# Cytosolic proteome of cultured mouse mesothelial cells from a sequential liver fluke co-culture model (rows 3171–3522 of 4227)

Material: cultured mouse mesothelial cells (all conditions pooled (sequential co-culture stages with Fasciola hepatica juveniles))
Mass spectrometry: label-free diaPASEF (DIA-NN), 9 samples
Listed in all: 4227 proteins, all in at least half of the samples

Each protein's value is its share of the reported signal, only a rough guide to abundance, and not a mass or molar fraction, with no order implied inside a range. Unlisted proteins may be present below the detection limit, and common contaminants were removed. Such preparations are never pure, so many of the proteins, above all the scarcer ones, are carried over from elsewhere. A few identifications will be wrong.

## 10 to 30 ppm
5031439G07Rik (RIKEN cDNA 5031439G07 gene)
Aar2 (Protein AAR2 homolog)
Abhd5 (1-acylglycerol-3-phosphate O-acyltransferase ABHD5)
Acaa1b/Acaa1a (3-ketoacyl-CoA thiolase B, peroxisomal)
Acap2 (Arf-GAP with coiled-coil, ANK repeat and PH domain-containing protein 2)
Acot13 (Acyl-coenzyme A thioesterase 13)
Actr1b (Beta-centractin)
Adam10 (Disintegrin and metalloproteinase domain-containing protein 10)
Adat3 (Probable inactive tRNA-specific adenosine deaminase-like protein 3)
Adpgk (ADP-dependent glucokinase)
Ak4 (Adenylate kinase 4, mitochondrial)
Alg6 (Dolichyl pyrophosphate Man9GlcNAc2 alpha-1,3-glucosyltransferase)
Alkbh5 (RNA demethylase ALKBH5)
Amdhd2 (N-acetylglucosamine-6-phosphate deacetylase)
Anapc7 (Anaphase-promoting complex subunit 7)
Ankmy2 (Ankyrin repeat and MYND domain-containing protein 2)
Anks1a (Ankyrin repeat and SAM domain-containing protein 1A)
Apaf1 (Apoptotic protease-activating factor 1)
Apbb1 (Amyloid beta precursor protein binding family B member 1)
Apex2 (DNA-(apurinic or apyrimidinic site) endonuclease 2)
Arap1 (Arf-GAP with Rho-GAP domain, ANK repeat and PH domain-containing protein 1)
Arfgap3 (ADP-ribosylation factor GTPase-activating protein 3)
Arl6ip5 (PRA1 family protein 3)
Ash2l (Set1/Ash2 histone methyltransferase complex subunit ASH2)
Atat1 (Alpha-tubulin N-acetyltransferase 1)
Atf7ip (Activating transcription factor 7-interacting protein 1)
Atg101 (Autophagy-related protein 101)
Atp5f1c (ATP synthase subunit gamma)
Atp6ap2 (Renin receptor)
Atp6v0d1 (V-type proton ATPase subunit d 1)
Aurka (Aurora kinase A)
Baiap2l1 (BAR/IMD domain-containing adapter protein 2-like 1)
Bcap31 (B-cell receptor-associated protein 31)
Bcl10 (B-cell lymphoma/leukemia 10)
Bloc1s1 (Biogenesis of lysosome-related organelles complex 1 subunit 1)
Bmp2k (BMP-2-inducible protein kinase)
Bptf (Bromodomain PHD finger transcription factor)
Bud13 (BUD13 homolog)
C1qbp (Complement component 1 Q subcomponent-binding protein, mitochondrial)
Cacna2d1 (Voltage-dependent calcium channel subunit alpha-2/delta-1)
Casc3 (Protein CASC3)
Ccnb2 (G2/mitotic-specific cyclin-B2)
Cd109 (CD109 antigen)
Cdc27 (Cell division cycle protein 27 homolog)
Cdc40 (Pre-mRNA-processing factor 17)
Cdc45 (Cell division control protein 45 homolog)
Cdk17 (Cyclin-dependent kinase 17)
Cep131 (Centrosomal protein of 131 kDa)
Chchd4 (Mitochondrial intermembrane space import and assembly protein 40)
Chka (Choline kinase alpha)
Chmp5 (Charged multivesicular body protein 5)
Ciao3 (Cytosolic iron-sulfur assembly component 3)
Cirbp (Cold-inducible RNA-binding protein)
Clec16a (Protein CLEC16A)
Clk3 (Dual specificity protein kinase CLK3)
Clu (Clusterin)
Cnot11 (CCR4-NOT transcription complex subunit 11)
Coa7 (Cytochrome c oxidase assembly factor 7)
Cog3 (Conserved oligomeric Golgi complex subunit 3)
Cog4 (Conserved oligomeric Golgi complex subunit 4)
Commd5 (COMM domain-containing protein 5)
Cpne2 (Copine-2)
Csnk1e (Casein kinase I isoform epsilon)
Cwc22 (Pre-mRNA-splicing factor CWC22 homolog)
Cyld (Ubiquitin carboxyl-terminal hydrolase CYLD)
Dalrd3 (DALR anticodon-binding domain-containing protein 3)
Ddhd1 (Phospholipase DDHD1)
Ddx24 (ATP-dependent RNA helicase DDX24)
Ddx59 (Probable ATP-dependent RNA helicase DDX59)
Dennd10 (DENN domain-containing protein 10)
Depdc7 (DEP domain-containing protein 7)
Dhdh (Trans-1,2-dihydrobenzene-1,2-diol dehydrogenase)
Dixdc1 (Dixin)
Dlgap4 (Disks large-associated protein 4)
Dnajc11 (DnaJ homolog subfamily C member 11)
Dnajc17 (DnaJ homolog subfamily C member 17)
Dock8 (Dedicator of cytokinesis protein 8)
Dock9 (Dedicator of cytokinesis protein 9)
Dok1 (Docking protein 1)
Drosha (Ribonuclease 3)
E2f4 (Transcription factor E2F4)
Eef1akmt2 (EEF1A lysine methyltransferase 2)
Eefsec (Selenocysteine-specific elongation factor)
Ehbp1 (EH domain-binding protein 1)
Eif1ad (Probable RNA-binding protein EIF1AD)
Eif2ak4 (eIF-2-alpha kinase GCN2)
Ell (RNA polymerase II elongation factor ELL)
Elmo1 (Engulfment and cell motility protein 1)
Emg1 (Ribosomal RNA small subunit methyltransferase NEP1)
Eml3 (Echinoderm microtubule-associated protein-like 3)
Engase (Cytosolic endo-beta-N-acetylglucosaminidase)
Eno3 (Beta-enolase)
Esyt1 (Extended synaptotagmin-1)
Esyt2 (Extended synaptotagmin-2)
Exoc7 (Exocyst complex component 7)
Exoc8 (Exocyst complex component 8)
F8a1 (40-kDa huntingtin-associated protein)
Faim (Fas apoptotic inhibitory molecule 1)
Fam114a2 (Protein FAM114A2)
Fbxo3 (F-box only protein 3)
Fbxo33 (F-box only protein 33)
Fbxo9 (F-box only protein 9)
Fhod1 (FH1/FH2 domain-containing protein 1)
Fkbp14 (Peptidyl-prolyl cis-trans isomerase FKBP14)
Fkbp15 (FK506-binding protein 15)
Gab2 (GRB2-associated-binding protein 2)
Gatad1 (GATA zinc finger domain-containing protein 1)
Gemin4 (Gem (Nuclear organelle) associated protein 4)
Gemin6 (Gem-associated protein 6)
Gemin8 (Gem-associated protein 8)
Gfer (FAD-linked sulfhydryl oxidase ALR)
Gfod2 (Glucose-fructose oxidoreductase domain-containing protein 2)
Gga3 (ADP-ribosylation factor-binding protein GGA3)
Gins1 (DNA replication complex GINS protein PSF1)
Golga5 (Golgin subfamily A member 5)
Gpd2 (Glycerol-3-phosphate dehydrogenase, mitochondrial)
Gtf2e1 (General transcription factor IIE subunit 1)
Gtf2e2 (General transcription factor IIE subunit 2)
Gtf3c5 (General transcription factor 3C polypeptide 5)
Haus6 (HAUS augmin-like complex, subunit 6)
Hdac4 (Histone deacetylase 4)
Hdac5 (Histone deacetylase 5)
Hps1 (BLOC-3 complex member HPS1)
Hsd17b4 (Peroxisomal multifunctional enzyme type 2)
Hsdl2 (Hydroxysteroid dehydrogenase-like protein 2)
Htatip2 (Protein HTATIP2)
Hypk (Huntingtin-interacting protein K)
Idh3b (Isocitrate dehydrogenase [NAD] subunit, mitochondrial)
Ifih1 (Interferon-induced helicase C domain-containing protein 1)
Ift172 (Intraflagellar transport protein 172 homolog)
Ift22 (Intraflagellar transport protein 22 homolog)
Ints7 (Integrator complex subunit 7)
Ipo13 (Importin-13)
Iqgap3 (IQ motif containing GTPase activating protein 3)
Irf2bpl (Probable E3 ubiquitin-protein ligase IRF2BPL)
Itga5 (Integrin alpha-5)
Itgav (Integrin alpha-V)
Jak3 (Tyrosine-protein kinase JAK3)
Kat7 (Histone acetyltransferase KAT7)
Kctd5 (BTB/POZ domain-containing protein KCTD5)
Kdm3b (Lysine-specific demethylase 3B)
Kdm5c (Lysine-specific demethylase 5C)
Kif11 (Kinesin-like protein KIF11)
Kif16b (Kinesin-like protein KIF16B)
Kif1c (Kinesin-like protein KIF1C)
Klhl9 (Kelch-like protein 9)
Kti12 (Protein KTI12 homolog)
Lamtor2 (Ragulator complex protein LAMTOR2)
Lamtor3 (Ragulator complex protein LAMTOR3)
Lmnb1 (Lamin-B1)
Lonp1 (Lon protease homolog, mitochondrial)
Lrrc41 (Leucine-rich repeat-containing protein 41)
Lrrc57 (Leucine-rich repeat-containing protein 57)
Maf1 (Repressor of RNA polymerase III transcription MAF1 homolog)
Mak16 (Protein MAK16 homolog)
Map2k4 (Dual specificity mitogen-activated protein kinase kinase 4)
Map4k5 (Mitogen-activated protein kinase kinase kinase kinase 5)
Mapk4 (Mitogen-activated protein kinase 4)
Mark3 (MAP/microtubule affinity-regulating kinase 3)
Mblac1 (Metallo-beta-lactamase domain-containing protein 1)
Mccc1 (Methylcrotonoyl-CoA carboxylase subunit alpha, mitochondrial)
Me2 (NAD-dependent malic enzyme, mitochondrial)
Med22 (Mediator of RNA polymerase II transcription subunit 22)
Med27 (Mediator of RNA polymerase II transcription subunit 27)
Med29 (Mediator of RNA polymerase II transcription subunit 29)
Med6 (Mediator of RNA polymerase II transcription subunit 6)
Mettl14 (N(6)-adenosine-methyltransferase non-catalytic subunit METTL14)
Mical2 ([F-actin]-monooxygenase MICAL2)
Mical3 ([F-actin]-monooxygenase MICAL3)
Mier1 (Mesoderm induction early response protein 1)
Mios (GATOR2 complex protein MIOS)
Morf4l1 (Mortality factor 4-like protein 1)
Mphosph6 (M-phase phosphoprotein 6)
Mtmr14 (Phosphatidylinositol-3,5-bisphosphate 3-phosphatase MTMR14)
Mtmr3 (Phosphatidylinositol-3,5-bisphosphate 3-phosphatase MTMR3)
Nacc1 (Nucleus accumbens-associated protein 1)
Naf1 (H/ACA ribonucleoprotein complex non-core subunit NAF1)
Naglu (Alpha-N-acetylglucosaminidase)
Ndst1 (Bifunctional heparan sulfate N-deacetylase/N-sulfotransferase 1)
Nek6 (Serine/threonine-protein kinase Nek6)
Nelfe (Negative elongation factor E)
Neu1 (Sialidase-1)
Nfkbib (NF-kappa-B inhibitor beta)
Ngly1 (Peptide-N(4)-(N-acetyl-beta-glucosaminyl)asparagine amidase)
Nme7 (Nucleoside diphosphate kinase homolog 7)
Nol12 (Nucleolar protein 12)
Nol7 (U3 small nucleolar RNA-associated protein NOL7)
Nsun6 (tRNA (cytosine(72)-C(5))-methyltransferase NSUN6)
Nt5c (5'(3')-deoxyribonucleotidase, cytosolic type)
Nubp1 (Cytosolic Fe-S cluster assembly factor NUBP1)
Nucb1 (Nucleobindin-1)
Nudt1 (Oxidized purine nucleoside triphosphate hydrolase)
Nudt12 (NAD-capped RNA hydrolase NUDT12)
Nuf2 (Kinetochore protein Nuf2)
Nup160 (Nuclear pore complex protein Nup160)
Oard1 (ADP-ribose glycohydrolase OARD1)
Obsl1 (Obscurin-like protein 1)
Osbpl11 (Oxysterol-binding protein-related protein 11)
Otulin (Ubiquitin thioesterase otulin)
P4ha2 (Prolyl 4-hydroxylase subunit alpha-2)
Paat (ATPase PAAT)
Pard3 (Partitioning defective 3 homolog)
Pard6b (Partitioning defective 6 homolog beta)
Parp4 (Protein mono-ADP-ribosyltransferase PARP4)
Pawr (PRKC apoptosis WT1 regulator protein)
Pclaf (PCNA-associated factor)
Pcm1 (Pericentriolar material 1 protein)
Pdhb (Pyruvate dehydrogenase E1 component subunit beta, mitochondrial)
Pdpk1 (3-phosphoinositide-dependent protein kinase 1)
Pdxp (Chronophin)
Phka1 (Phosphorylase b kinase regulatory subunit alpha, skeletal muscle isoform)
Pi4ka (Phosphatidylinositol 4-kinase alpha)
Pik3r2 (Phosphatidylinositol 3-kinase regulatory subunit beta)
Pikfyve (1-phosphatidylinositol 3-phosphate 5-kinase)
Pitpnc1 (Cytoplasmic phosphatidylinositol transfer protein 1)
Pla2g15 (Lysosomal phospholipase A and acyltransferase)
Polr3e (DNA-directed RNA polymerase III subunit RPC5)
Ppcdc (Phosphopantothenoylcysteine decarboxylase)
Ppp1r3f (Protein phosphatase 1 regulatory subunit 3F)
Prrc2b (Protein PRRC2B)
Prune1 (Exopolyphosphatase PRUNE1)
Psmc3ip (Homologous-pairing protein 2 homolog)
Pspc1 (Paraspeckle component 1)
Ptpn9 (Tyrosine-protein phosphatase non-receptor type 9)
Pwp2 (Periodic tryptophan protein 2 homolog)
Q8C5K5 (Uncharacterized protein CXorf38 homolog)
QNG1 (Queuosine 5'-phosphate N-glycosylase/hydrolase)
R3hdm2 (R3H domain-containing protein 2)
Rab24 (Ras-related protein Rab-24)
Rab34 (Ras-related protein Rab-34)
Rab8a (Ras-related protein Rab-8A)
Rabgap1l (Rab GTPase-activating protein 1-like)
Rabl2 (Rab-like protein 2A)
Ranbp6 (Ran-binding protein 6)
Rap2b (Ras-related protein Rap-2b)
Rapgef1 (CRK SH3-binding GNRP)
Raph1 (Ras association (RalGDS/AF-6) and pleckstrin homology domains 1)
Rasal2 (RAS protein activator like 2)
Rbbp6 (E3 ubiquitin-protein ligase RBBP6)
Rbm22 (Pre-mRNA-splicing factor RBM22)
Rbm42 (RNA-binding protein 42)
Rcor1 (REST corepressor 1)
Rictor (Rapamycin-insensitive companion of mTOR)
Rilpl1 (RILP-like protein 1)
Riok3 (Serine/threonine-protein kinase RIO3)
Rnaset2a/Rnaset2b (Ribonuclease T2-A)
Rnf20 (E3 ubiquitin-protein ligase BRE1A)
Rnf40 (E3 ubiquitin-protein ligase BRE1B)
Rock1 (Rho-associated protein kinase 1)
Rpn2 (Dolichyl-diphosphooligosaccharide--protein glycosyltransferase subunit 2)
Rprd2 (Regulation of nuclear pre-mRNA domain-containing protein 2)
Rps6ka1 (Ribosomal protein S6 kinase alpha-1)
Samd4b (Protein Smaug homolog 2)
Samtor (S-adenosylmethionine sensor upstream of mTORC1)
Sap130 (Histone deacetylase complex subunit SAP130)
Sar1a (Small COPII coat GTPase SAR1A)
Sash1 (SAM and SH3 domain-containing protein 1)
Scaf1 (Splicing factor, arginine/serine-rich 19)
Scaf8 (SR-related and CTD-associated factor 8)
Scyl2 (SCY1-like protein 2)
Sestd1 (SEC14 domain and spectrin repeat-containing protein 1)
Setdb1 (Histone-lysine N-methyltransferase SETDB1)
Sgf29 (SAGA-associated factor 29)
Sgsh (Heparan N-sulfatase)
Sgtb (Small glutamine-rich tetratricopeptide repeat-containing protein beta)
Sh2b1 (SH2B adapter protein 1)
Sh3bgrl2 (SH3 domain-binding glutamic acid-rich-like protein 2)
Shoc2 (Leucine-rich repeat protein SHOC-2)
Sike1 (Suppressor of IKBKE 1)
Sipa1 (Signal-induced proliferation-associated protein 1)
Sipa1l1 (Signal-induced proliferation-associated 1-like protein 1)
Sirt4 (NAD-dependent protein lipoamidase sirtuin-4, mitochondrial)
Slc44a1 (Choline transporter-like protein 1)
Smad2 (Mothers against decapentaplegic homolog 2)
Smad4 (Mothers against decapentaplegic homolog 4)
Smarcc2 (SWI/SNF complex subunit SMARCC2)
Snapin (SNARE-associated protein Snapin)
Snx17 (Sorting nexin-17)
Snx33 (Sorting nexin-33)
Spout1 (28S rRNA (uridine-N(3))-methyltransferase)
Spryd7 (SPRY domain-containing protein 7)
Src (Proto-oncogene tyrosine-protein kinase Src)
Srp19 (Signal recognition particle 19 kDa protein)
Stat5b (Signal transducer and activator of transcription 5B)
Stxbp3 (Syntaxin-binding protein 3)
Synrg (Synergin gamma)
Tab1 (TGF-beta-activated kinase 1 and MAP3K7-binding protein 1)
Taf12 (Transcription initiation factor TFIID subunit 12)
Taf9 (Transcription initiation factor TFIID subunit 9)
Taok3 (Serine/threonine-protein kinase TAO3)
Tbc1d10b (TBC1 domain family member 10B)
Tbc1d24 (TBC1 domain family member 24)
Tbc1d25 (TBC1 domain family member 25)
Tbc1d4 (TBC1 domain family member 4)
Tcaf1 (TRPM8 channel-associated factor 1)
Tcf25 (Ribosome quality control complex subunit TCF25)
Telo2 (Telomere length regulation protein TEL2 homolog)
Tex10 (Testis-expressed protein 10)
Tgs1 (Trimethylguanosine synthase)
Thoc7 (THO complex subunit 7 homolog)
Tmed7 (Transmembrane emp24 domain-containing protein 7)
Tmed9 (Transmembrane emp24 domain-containing protein 9)
Tmpo (Lamina-associated polypeptide 2, isoforms alpha/zeta)
Top2b (DNA topoisomerase 2-beta)
Top3b (DNA topoisomerase 3-beta-1)
Tor1b (Torsin-1B)
Tp53bp2 (Apoptosis-stimulating of p53 protein 2)
Traf1 (TNF receptor-associated factor 1)
Traf3ip1 (TRAF3-interacting protein 1)
Trappc11 (Trafficking protein particle complex subunit 11)
Trappc13 (Trafficking protein particle complex subunit 13)
Trappc8 (Trafficking protein particle complex 8)
Trappc9 (Trafficking protein particle complex subunit 9)
Trim24 (Transcription intermediary factor 1-alpha)
Trip11 (Thyroid hormone receptor interactor 11)
Txnl4b (Thioredoxin-like protein 4B)
Ubap1 (Ubiquitin-associated protein 1)
Ube2q2 (Ubiquitin-conjugating enzyme E2 Q2)
Ubqln4 (Ubiquilin-4)
Ung (Uracil-DNA glycosylase)
Uri1 (Unconventional prefoldin RPB5 interactor)
Usp13 (Ubiquitin carboxyl-terminal hydrolase 13)
Usp16 (Ubiquitin carboxyl-terminal hydrolase 16)
Utp18 (U3 small nucleolar RNA-associated protein 18 homolog)
Utp3 (Something about silencing protein 10)
Vipas39 (Spermatogenesis-defective protein 39 homolog)
Virma (Protein virilizer homolog)
Vma22 (Vacuolar ATPase assembly protein VMA22)
Vps13a (Intermembrane lipid transfer protein VPS13A)
Vps39 (Vam6/Vps39-like protein)
Vps45 (Vacuolar protein sorting-associated protein 45)
Vps50 (Syndetin)
Wasf1 (Actin-binding protein WASF1)
Wdr33 (pre-mRNA 3' end processing protein WDR33)
Wdr45b (WD repeat domain phosphoinositide-interacting protein 3)
Wdr46 (WD repeat-containing protein 46)
Wdr47 (WD repeat-containing protein 47)
Wdr75 (WD repeat-containing protein 75)
Wipi1 (WD repeat domain phosphoinositide-interacting protein 1)
Wsb2 (WD repeat and SOCS box-containing protein 2)
Wtap (Pre-mRNA-splicing regulator WTAP)
Yes1 (Tyrosine-protein kinase Yes)
Yme1l1 (ATP-dependent zinc metalloprotease YME1L1)
Zc3h4 (Zinc finger CCCH domain-containing protein 4)
Zc3h7a (Zinc finger CCCH type containing 7 A)
Zc3h7b (Zinc finger CCCH type containing 7B)
Zfp36l2 (mRNA decay activator protein ZFP36L2)
Zfyve16 (Zinc finger FYVE domain-containing protein 16)
Znf830 (Zinc finger protein 830)
Znhit3 (Zinc finger HIT domain-containing protein 3)
Zyg11b (Protein zyg-11 homolog B)
Zzef1 (Zinc finger ZZ-type and EF-hand domain-containing protein 1)